**NADPH--cytochrome P450 reductase (POR), Homo sapiens (entries 1 to 287 of 1151)**

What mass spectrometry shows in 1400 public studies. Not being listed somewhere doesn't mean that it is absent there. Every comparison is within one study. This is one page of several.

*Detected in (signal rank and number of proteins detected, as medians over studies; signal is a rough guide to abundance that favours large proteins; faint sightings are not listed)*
K029A cells — rank 33 of 6600 (1 study)
HepAD38 cells — rank 71 of 4400 (1 study)
liver spheroids — rank 77 of 3700 (2 studies, 68 to 86)
placenta barrier model — rank 120 of 7000 (1 study)
nasal epithelium ALI culture — rank 120 of 4300 (1 study)
nasal epithelium ALI culture (Homo sapiens with Severe acute respiratory syndrome coronavirus 2) — rank 120 of 4300 (1 study)
Huh7 cells (Homo sapiens with MERS coronavirus) — rank 150 of 6900 (1 study)
HCCLM3 cells — rank 140 of 5800 (1 study)
bladder cancer cell lines — rank 140 of 4900 (1 study)
cultured adipocytes — rank 170 of 6000 (1 study)
UPMD2 cells — rank 120 of 3200 (1 study)
RH36 cells — rank 140 of 4300 (1 study)
placental villi — rank 130 of 3200 (1 study)
Huh7 cells (Homo sapiens with SARS coronavirus) — rank 180 of 6500 (1 study)
placental villi (Homo sapiens with Zika virus) — rank 130 of 3200 (1 study)
cervical squamous cell carcinoma cells — rank 220 of 6300 (1 study)
MKN45 cells — rank 150 of 2400 (1 study)
vertebra bone marrow — rank 220 of 5400 (1 study)
KM12L4a cells — rank 230 of 5600 (1 study)
HepG2 cells — rank 240 of 5800 (21 studies, middle half 180 to 410)
MCF7 and T47D cells — rank 270 of 7400 (1 study)
C3A cells — rank 200 of 3400 (1 study)
liver — rank 240 of 4700 (21 studies, middle half 210 to 420)
intestinal epithelial cell monolayers — rank 260 of 5500 (1 study)
hepatocytes — rank 210 of 3500 (7 studies, 90 to 360)
bile duct — rank 240 of 4600 (1 study)
CHLA-266 cells — rank 190 of 2700 (1 study)
organotypic epidermis — rank 300 of 6700 (1 study)
UPMM3 cells — rank 210 of 3200 (1 study)
granulosa cells — rank 240 of 4000 (4 studies, 100 to 430)
IGROV1 cells — rank 270 of 5200 (1 study)
A549 cells (Homo sapiens with Simian adenovirus Y25 with Severe acute respiratory syndrome coronavirus 2) — rank 310 of 6400 (1 study)
primary hepatocytes — rank 270 of 4900 (3 studies, 190 to 340)
gastric cancer cell lines — rank 350 of 7500 (1 study)
NCI-H1568 cells — rank 340 of 7200 (1 study)
92-1 cells — rank 220 of 2900 (1 study)
pancreatic cancer cells — rank 330 of 6300 (3 studies, 250 to 670)
SF188 cells — rank 220 of 2800 (1 study)
pelvis bone marrow — rank 310 of 5500 (1 study)
hepatocyte spheroids — rank 240 of 3200 (3 studies, 160 to 260)
UMRC-2 cells — rank 210 of 2400 (1 study)
A549 cells (Homo sapiens with Influenza A virus) — rank 360 of 7100 (4 studies, 210 to 740)
Huh1 cells — rank 330 of 5900 (2 studies, 160 to 500)
adrenal medulla — rank 210 of 2400 (1 study)
iPSC-derived neuronal cells — rank 400 of 7600 (1 study)
adipocytes — rank 280 of 3700 (2 studies, 91 to 470)
CaOV3 cells — rank 330 of 5000 (1 study)
hESC-derived organoids — rank 400 of 7200 (1 study)
OV231 cells — rank 400 of 7200 (1 study)
UPMM2 cells — rank 260 of 3000 (1 study)
VL-17A cells — rank 380 of 6100 (1 study)
MEL202 R625G-DEG cells — rank 440 of 7900 (1 study)
LS1034 cells — rank 440 of 7900 (1 study)
N/TERT-1 keratinocytes — rank 410 of 6900 (1 study)
enteroids — rank 400 of 6300 (1 study)
metastatic pancreatic ductal adenocarcinoma tumor — rank 420 of 7000 (1 study)
iPSC-derived neural cells — rank 470 of 8300 (1 study)
A549 cells (Homo sapiens with Human adenovirus C serotype 5) — rank 390 of 5600 (1 study)
HFFF2 cells (Homo sapiens with Human betaherpesvirus 5) — rank 430 of 6800 (1 study)
OMM2.3 cells — rank 300 of 3300 (1 study)
ovarian clear cell carcinoma cells — rank 410 of 6100 (1 study)
BT-20 cells — rank 410 of 6000 (2 studies, 160 to 660)
ovarian carcinoma — rank 350 of 4400 (1 study)
jejunal enterocytes — rank 420 of 6200 (1 study)
NUGC-4 cells — rank 260 of 2300 (1 study)
SU.86.86 cells — rank 500 of 7900 (1 study)
GAMG cells — rank 470 of 7000 (2 studies, 370 to 570)
chorionic villi — rank 190 of 1100 (2 studies, 120 to 260)
GP2d cells — rank 440 of 6200 (1 study)
intestinal organoid monolayers (Homo sapiens with microbial community) — rank 450 of 6300 (1 study)
A549 cells (Homo sapiens with Influenza B virus) — rank 420 of 5300 (1 study)
fibroblasts (Homo sapiens with human cytomegalovirus) — rank 470 of 6600 (1 study)
adrenal gland — rank 460 of 6300 (3 studies, 400 to 470)
Huh-7 Lunet cells — rank 310 of 2700 (1 study)
SW1463 cells — rank 550 of 8600 (1 study)
OE19 cells — rank 350 of 3200 (1 study)
TT cells — rank 550 of 8100 (1 study)
stem cell-derived cerebral organoids — rank 460 of 5600 (1 study)
Caco-2 cells (Homo sapiens with Severe acute respiratory syndrome coronavirus 2) — rank 440 of 5100 (4 studies, 300 to 750)
LGG275 astrocytoma cells — rank 450 of 5300 (1 study)
craniopharyngioma — rank 370 of 3600 (1 study)
skull bone marrow — rank 410 of 4300 (1 study)
air-liquid interface bronchial epithelial cultures (Homo sapiens with Rhinovirus C) — rank 280 of 1900 (1 study)
OECM-1 cells — rank 520 of 6700 (1 study)
urothelial tumoroids — rank 390 of 3800 (1 study)
Huh7 cells — rank 520 of 6500 (14 studies, middle half 280 to 650)
iPSC-derived cortical neurons — rank 470 of 5500 (2 studies, 150 to 790)
OVSAHO cells — rank 450 of 5000 (1 study)
fibroblasts (Homo sapiens with Human betaherpesvirus 5) — rank 530 of 6900 (1 study)
Hep3B2.1-7 cells — rank 520 of 6600 (1 study)
A-498 cells — rank 480 of 5300 (2 studies, 430 to 520)
trophoblast stem cells — rank 480 of 5200 (2 studies, 300 to 650)
BxPC-3 cells — rank 390 of 3400 (2 studies)
urothelial tumor cells — rank 410 of 3700 (1 study)
acute myeloid leukemia cells — rank 440 of 4300 (1 study)
A549-hACE2 cells — rank 550 of 6700 (1 study)
A549-hACE2 cells (Homo sapiens with Severe acute respiratory syndrome coronavirus 2) — rank 550 of 6700 (1 study)
1321N1 cells — rank 710 of 11000 (1 study)
iPSC-derived cardioids — rank 460 of 4600 (1 study)
293T cells (Homo sapiens with Severe acute respiratory syndrome coronavirus 2) — rank 590 of 7600 (1 study)
QH cells — rank 410 of 3500 (1 study)
AsPC-1 cells — rank 440 of 4000 (3 studies, 260 to 740)
proximal tubular epithelial cells — rank 560 of 6400 (1 study)
pericytes — rank 570 of 6500 (1 study)
astrocytes (Homo sapiens with Human immunodeficiency virus 1 with Severe acute respiratory syndrome coronavirus 2) — rank 530 of 5600 (1 study)
gastric tumor tissue — rank 270 of 1500 (1 study)
A549 cells — rank 560 of 6200 (31 studies, middle half 400 to 660)
gingival fibroblasts (Homo sapiens with Human alphaherpesvirus 1) — rank 520 of 5200 (1 study)
medulloblastoma tumor — rank 660 of 8300 (1 study)
prostate tumor orthograft (Homo sapiens with Mus musculus) — rank 390 of 3000 (1 study)
valve interstitial cells — rank 630 of 7600 (1 study)
SW480 and SW620 cells — rank 440 of 3700 (1 study)
KM12SM cells — rank 600 of 6700 (1 study)
differentiated neural progenitor cells — rank 560 of 5900 (1 study)
embryoid bodies — rank 620 of 7200 (1 study)
Caco-2 cells — rank 510 of 4900 (6 studies, 350 to 3200)
Huh7 cells (Homo sapiens with Severe acute respiratory syndrome coronavirus 2) — rank 570 of 5900 (2 studies, 180 to 960)
brown adipocytes — rank 410 of 3100 (1 study)
myospheres — rank 370 of 2500 (1 study)
bone marrow stromal stem cells — rank 450 of 3700 (1 study)
HSMM-C3 cells — rank 480 of 4100 (1 study)
MRC-5 cells (Homo sapiens with Simian adenovirus Y25 with Severe acute respiratory syndrome coronavirus 2) — rank 580 of 5900 (1 study)
LS180 cells — rank 790 of 11000 (1 study)
SNU-C5 cells (Homo sapiens with Escherichia coli) — rank 720 of 9100 (1 study)
cultured cancer cells — rank 700 of 8300 (1 study)
kidney tubular epithelial cells — rank 730 of 9200 (1 study)
SK-BR-3 cells — rank 570 of 5600 (3 studies, 560 to 1500)
honeycomb cyst airway — rank 460 of 3500 (1 study)
RC-K8 cells — rank 680 of 7800 (1 study)
kidney tubules — rank 540 of 5000 (1 study)
SGBS preadipocytes — rank 400 of 2600 (1 study)
KM12 cells — rank 580 of 5500 (2 studies, 280 to 890)
astrocytes (Homo sapiens with Severe acute respiratory syndrome coronavirus 2) — rank 590 of 5600 (1 study)
testis — rank 490 of 3900 (2 studies, 300 to 680)
H4 cells — rank 570 of 5100 (1 study)
glioblastoma stem cells — rank 440 of 2900 (2 studies, 220 to 660)
endometrial organoids — rank 260 of 1100 (1 study)
MDA-MB-468 cells — rank 610 of 5600 (5 studies, 500 to 930)
pluripotent stem cells — rank 610 of 5600 (1 study)
NCI-H23 cells — rank 600 of 5400 (2 studies, 580 to 620)
Tig120 fibroblasts — rank 480 of 3500 (1 study)
kidney tubulointerstitium — rank 670 of 6800 (1 study)
HPAF-II cells — rank 420 of 2700 (3 studies, 280 to 450)
SNU-C5 cells — rank 730 of 8000 (1 study)
retinal pigment epithelium — rank 700 of 7100 (1 study)
skin organoid epidermis — rank 700 of 7100 (1 study)
A549 cells (Homo sapiens with Severe acute respiratory syndrome coronavirus 2) — rank 530 of 4100 (4 studies, 390 to 900)
midbrain organoids — rank 550 of 4400 (2 studies, 520 to 580)
metastatic tumor — rank 380 of 2100 (1 study)
H1975 cells — rank 460 of 3000 (1 study)
HepaRG cells — rank 400 of 2200 (3 studies, 130 to 400)
small intestine epithelium — rank 250 of 890 (1 study)
GSC456 glioblastoma stem cells — rank 710 of 7000 (1 study)
induced pluripotent stem cells — rank 710 of 7000 (20 studies, middle half 560 to 830)
nasal mucosa — rank 540 of 4000 (1 study)
jejunal mucosa — rank 690 of 6400 (1 study)
A549-ACE2 cells (Homo sapiens with Severe acute respiratory syndrome-related coronavirus) — rank 650 of 5700 (1 study)
A549-ACE2 cells (Homo sapiens with Severe acute respiratory syndrome coronavirus 2) — rank 650 of 5700 (3 studies, 210 to 1100)
colorectal cancer organoids — rank 590 of 4600 (4 studies, 320 to 1200)
cortical organoids — rank 600 of 4900 (4 studies, 300 to 720)
breast cell lines — rank 420 of 2300 (1 study)
pluripotent stem cell-derived neurons — rank 560 of 4100 (1 study)
OVCAR-3 cells — rank 820 of 8700 (2 studies, 810 to 830)
pericytes (Homo sapiens with Human immunodeficiency virus 1 with Severe acute respiratory syndrome coronavirus 2) — rank 710 of 6500 (1 study)
Calu-3 cells — rank 760 of 7400 (2 studies, 380 to 1200)
HFFF-TERT fibroblasts (Homo sapiens with human cytomegalovirus) — rank 680 of 5800 (1 study)
HFF-1 cells (Homo sapiens with Human betaherpesvirus 5) — rank 640 of 5100 (1 study)
RT-112 cells — rank 450 of 2600 (1 study)
Caki-2 cells — rank 520 of 3300 (1 study)
RERF-LC-KJ cells — rank 520 of 3300 (1 study)
renal proximal tubular epithelial cells — rank 790 of 7500 (1 study)
H4 neuroglioma cells — rank 530 of 3500 (1 study)
small airway — rank 470 of 2600 (1 study)
thyroid gland — rank 580 of 4000 (3 studies, 410 to 580)
LNCaP AI cells — rank 750 of 6700 (1 study)
bone marrow mesenchymal stem cells — rank 680 of 5500 (2 studies, 510 to 840)
HPB-ALL cells — rank 520 of 3200 (1 study)
pericytes (Homo sapiens with Severe acute respiratory syndrome coronavirus 2) — rank 740 of 6500 (1 study)
KURAMOCHI cells — rank 660 of 5100 (1 study)
ABC-1 cells — rank 530 of 3300 (1 study)
A549-ACE2 cells — rank 700 of 5700 (3 studies, 190 to 1100)
SCC13 cells — rank 610 of 4400 (1 study)
renal proximal tubular epithelial cells (Homo sapiens with BK polyomavirus) — rank 800 of 7500 (1 study)
Flp-In T-REx 293 cells — rank 850 of 8300 (1 study)
Hs 578T cells — rank 710 of 5800 (1 study)
monocyte-derived macrophages — rank 590 of 3900 (10 studies, middle half 400 to 700)
HFE145 cells — rank 460 of 2400 (1 study)
pancreatic β-like cell spheroids — rank 460 of 2400 (1 study)
NCI-H660 cells — rank 930 of 9500 (1 study)
PEO1 cells — rank 760 of 6300 (1 study)
MCF7 cells — rank 630 of 4200 (33 studies, middle half 400 to 850)
MNT-1 cells — rank 730 of 5800 (2 studies, 510 to 960)
glioma stem cells — rank 810 of 7000 (3 studies, 660 to 970)
pheochromocytoma cells — rank 580 of 3600 (1 study)
transplanted colon organoids — rank 670 of 4700 (1 study)
maternal-fetal contact region — rank 340 of 1200 (1 study)
neural stem cells — rank 900 of 8400 (2 studies, 580 to 1200)
pancreatic duct-like organoids — rank 700 of 5200 (2 studies, 410 to 1000)
H441 cells — rank 850 of 7600 (3 studies, 640 to 1200)
placenta — rank 400 of 1600 (3 studies, 320 to 660)
KYSE-270 cells — rank 900 of 8300 (1 study)
kidney cortex — rank 680 of 4600 (2 studies, 480 to 870)
iPS cells — rank 580 of 3400 (5 studies, 550 to 1300)
iPSC-derived dopaminergic neurons — rank 940 of 8800 (1 study)
pelvis — rank 740 of 5400 (1 study)
sperm — rank 640 of 4000 (7 studies, 380 to 1500)
SaOS-2 cells — rank 840 of 7000 (1 study)
MFM223 and MDA-MB-231 cells — rank 840 of 6900 (1 study)
BT-549 cells — rank 770 of 5900 (4 studies, 260 to 1700)
NCI-H1975 cells — rank 750 of 5500 (2 studies, 270 to 1200)
breast tumor — rank 610 of 3700 (8 studies, middle half 470 to 740)
colon organoids — rank 590 of 3300 (3 studies, 270 to 870)
urothelial cells (Homo sapiens with BK polyomavirus) — rank 890 of 7500 (1 study)
patient-derived tumoroids — rank 830 of 6600 (1 study)
induced hepatocytes — rank 790 of 5900 (1 study)
U251 cells — rank 760 of 5400 (3 studies, 600 to 940)
AGS cells — rank 750 of 5300 (3 studies, 500 to 890)
U-87 MG cells — rank 740 of 5200 (4 studies, 640 to 1100)
SW480 cells — rank 840 of 6700 (8 studies, middle half 580 to 920)
tumor pericytes — rank 770 of 5600 (1 study)
BT12 cells — rank 500 of 2400 (1 study)
urothelial cells — rank 900 of 7500 (1 study)
subcutaneous adipose tissue — rank 580 of 3100 (4 studies, 160 to 1100)
meninges — rank 580 of 3100 (1 study)
osteoblasts — rank 880 of 7100 (1 study)
colon goblet cells — rank 860 of 6800 (1 study)
bronchial epithelial cells (Homo sapiens with Severe acute respiratory syndrome-related coronavirus) — rank 770 of 5400 (1 study)
cerebral organoids — rank 770 of 5400 (9 studies, middle half 550 to 1200)
SNU-423 cells — rank 850 of 6600 (1 study)
Calu-3 cells (Homo sapiens with Severe acute respiratory syndrome coronavirus 2) — rank 910 of 7400 (4 studies, 510 to 1700)
THP-1 macrophages — rank 730 of 4800 (9 studies, middle half 590 to 930)
NB1 cells — rank 960 of 8300 (2 studies, 340 to 1600)
ovarian tumor — rank 900 of 7300 (3 studies, 810 to 910)
liver metastasis — rank 890 of 7000 (1 study)
prostate cancer organoids — rank 890 of 7100 (1 study)
thoracic aorta — rank 880 of 6800 (1 study)
stem cell-derived islets — rank 730 of 4700 (1 study)
prostate cancer cells — rank 720 of 4500 (4 studies, 620 to 1000)
MRC-5 cells — rank 740 of 4700 (2 studies, 620 to 850)
H1299 cells — rank 920 of 7300 (3 studies, 770 to 1100)
PSN1 cells — rank 1000 of 8900 (1 study)
HAP1 cells — rank 900 of 7000 (12 studies, middle half 480 to 1100)
differentiated neurons — rank 610 of 3200 (1 study)
iPSC-derived neural stem cells (Homo sapiens with Dengue virus) — rank 420 of 1500 (1 study)
urinary bladder — rank 600 of 3100 (2 studies, 270 to 930)
NB4 cells — rank 760 of 4900 (2 studies, 170 to 1400)
THP-1 macrophages (Homo sapiens with Vaccinia virus) — rank 930 of 7200 (1 study)
NCM460 cells — rank 400 of 1300 (1 study)
U2OS cells — rank 760 of 4800 (20 studies, middle half 650 to 940)
LM3 cells — rank 800 of 5300 (1 study)
induced neurons — rank 840 of 5900 (5 studies, 730 to 1300)
epithelium overlying fibroblastic foci — rank 550 of 2500 (1 study)
esophageal epithelium — rank 550 of 2500 (1 study)
ileum — rank 660 of 3500 (1 study)
lung tumor — rank 760 of 4700 (5 studies, 530 to 1500)
MCF7-TR cells — rank 620 of 3100 (1 study)
pancreatic tumor epithelium — rank 620 of 3200 (1 study)
hepatic stellate cells — rank 890 of 6400 (1 study)
macrophages — rank 670 of 3600 (2 studies, 570 to 770)
jejunal enteroids — rank 920 of 6700 (1 study)
NIH:OVCAR-3 cells — rank 790 of 4900 (1 study)
RMG-1 cells — rank 560 of 2500 (1 study)
SNU-387 cells — rank 890 of 6300 (2 studies, 560 to 1200)
embryonic stem cells — rank 940 of 7100 (6 studies, 480 to 1300)
A673 cells — rank 860 of 5900 (2 studies, 490 to 1200)
HMC3 cells — rank 1000 of 8100 (2 studies, 730 to 1300)
embryo — rank 390 of 1200 (1 study)
monocytes (Homo sapiens with Zika virus) — rank 600 of 2800 (1 study)
BT-474 cells — rank 870 of 5800 (4 studies, 730 to 1200)
DLD-1 cells — rank 740 of 4200 (8 studies, middle half 530 to 930)
Panc-1 cells — rank 870 of 5900 (7 studies, 85 to 1600)
WM239A cells — rank 960 of 7200 (1 study)
1BR3-hTERT cells — rank 980 of 7400 (1 study)
KM12C cells — rank 950 of 6800 (1 study)
bronchial epithelial cells (Homo sapiens with Severe acute respiratory syndrome coronavirus 2) — rank 840 of 5400 (1 study)
SW1710 cells — rank 580 of 2500 (1 study)
MIA PaCa-2 cells — rank 830 of 5200 (11 studies, middle half 630 to 900)
iPSC-derived neurons — rank 950 of 6800 (6 studies, 600 to 1800)
OE33 cells — rank 780 of 4600 (2 studies, 700 to 860)
RD cells — rank 1000 of 7700 (2 studies, 510 to 1500)
kidney — rank 650 of 3200 (7 studies, 510 to 1600)
epithelial cells — rank 620 of 2900 (1 study)
medulloblastoma — rank 1000 of 7700 (2 studies, 640 to 1400)
Ewing sarcoma xenograft tumors (Homo sapiens with Mus musculus) — rank 870 of 5600 (1 study)
lung adenocarcinoma cells — rank 990 of 7100 (2 studies, 250 to 1700)
olfactory mucosa — rank 680 of 3300 (1 study)
HBLAK cells — rank 580 of 2400 (1 study)